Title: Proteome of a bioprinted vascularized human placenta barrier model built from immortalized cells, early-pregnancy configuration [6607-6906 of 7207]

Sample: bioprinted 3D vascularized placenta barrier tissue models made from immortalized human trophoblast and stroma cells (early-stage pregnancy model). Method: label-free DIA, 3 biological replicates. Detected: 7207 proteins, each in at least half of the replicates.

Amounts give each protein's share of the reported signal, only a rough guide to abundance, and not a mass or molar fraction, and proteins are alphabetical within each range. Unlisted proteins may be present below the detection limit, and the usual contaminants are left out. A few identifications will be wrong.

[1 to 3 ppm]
ABHD17A; ABI3BP; ACSL5; ADIPOR1; ANKRD46; ATAD2; BACC1; BBS2; BLOC1S4; C6orf89; C9orf72; CADPS2; CASP9; CENPB; CEP250.
CHST3; CIZ1; CLN8; CNOT8; COIL; COL5A3; DGKE; DIP2A; DRAP1; DTL; FABP7; FZD7; GCNT1; GEMIN2; GINS3.
GRK5; H1-2; HAPLN1; IKBKG; ITGB1BP1; KALRN; KDM4A; KNOP1; KPTN; LGALSL; LRRC20; LRRC42; MAGEA8; MAGI1; MAPKAP1.
MAU2; MDM2; MED27; METTL26; MTRES1; NEO1; NSRP1; NTHL1; NUBPL; OSCP1; PEX12; PGAP6; PLAAT3; PRR5L; PSG2.
PSG5; PSME3IP1; PTGDS; RELN; RERE; RIC8B; RIPOR2; SELENOK; SFT2D2; SGK3; SPON1; SSH1; TCTN3; TERF2IP; TFDP1.
TGFB1I1; THBS3; TIGD2; TMEM163; TNFAIP8; TNFRSF11B; TOM1L2; TRIM13; TRIM2; TTL; TXNDC15; TYSND1; UBL3; UBQLN2; VPS37B.
WASH2P; WDR76; ZDHHC6.

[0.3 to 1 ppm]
ABCA3; ABHD17C; ABTB2; ADGRE2; AGPAT4; ALDH3B1; ALDOB; ALG10; ALKBH1; ARHGAP44; ARID1B; ASF1A; ASNSD1; ATF6B; ATL1; ATP2B2; ATP2C2; BBS7; BIN1; BLM; BLTP1; BLZF1; C2orf69; C6orf47; CACTIN.
CALCOCO2; CAPN15; CCDC82; CD99L2; CDC25C; CEP131; CFAP410; CLOCK; CNKSR1; CPEB4; CPS1; CROCC; CSGALNACT2; CUX1; CWC15; CXCL1; DENND2A; DENND4A; DGKH; DGKQ; DHX40; DMAC2; DNMT3A; DNMT3B; DSTYK.
DTX2; DUSP22; EFNB2; EGFL7; EIF1AD; ELP4; EP400; EPHA1; EPHA4; EPHB3; ERG; FAM136A; FAM13A; FAM174A; FAM241B; FAM76A; FAM83G; FARS2; FBXL2; FBXL4; FBXO45; FBXO9; FBXW2; FBXW8; FILIP1L.
FNIP1; FOXO4; FRMD6; FRRS1; GABBR2; GATA3; GPATCH1; GPC6; GSKIP; GTPBP2; GTSF1; HCFC2; HSD3B7; HSPA12A; HYAL2; HYPK; IFT122; IGFBP5; IL13RA1; IRAK3; KCNJ2; KCTD17; KDM5B; KIF7; KLHL5.
KMT2A; KMT2C; L3MBTL3; LARP1B; LATS1; LMBR1; LPXN; LTBP3; MAP3K11; MAT1A; MDP1; MELTF; MGAT4B; MGRN1; MITD1; MNAT1; MRPL33; MRPL50; MRRF; MRTFB; MTO1; NEBL; NECTIN3; NEK3; NEK4.
NELL2; NFKBIE; NOA1; NOL3; NOP16; NUDT11; OSBP2; PAMR1; PCBP4; PDCD2; PEAR1; PGAP1; PHYKPL; PIGB; PLEKHA3; PLEKHG3; POLE3; POLR3H; PPP1R9B; PTP4A1; QSER1; RAB3IP; RASSF8; RBKS; RBM6.
RHOJ; RIT1; RMDN2; RNASEH1; RNASEH2B; RND3; RNF121; RNF5; RPIA; RPL36A; RTN1; RTTN; RWDD4; SAMD8; SELENOM; SETD2; SH2B1; SLAIN2; SLC19A1; SLC35C2; SOS2; SP110; SPIRE1; SPPL2B; STMN3.
SYDE1; TBC1D32; TEPSIN; THOC7; THTPA; TIAM1; TLK2; TM7SF3; TMCC1; TMEM120B; TOX2; TOX4; TRIM58; TRMT13; TSPAN31; TSPYL5; TTC39C; UBE2B; UBE2R2; UCK1; USP12; USP13; VASN; VPS37A; WASHC2C.
WBP2; WDR19; WDSUB1; WWC1; ZDHHC7; ZFAND6; ZNF277.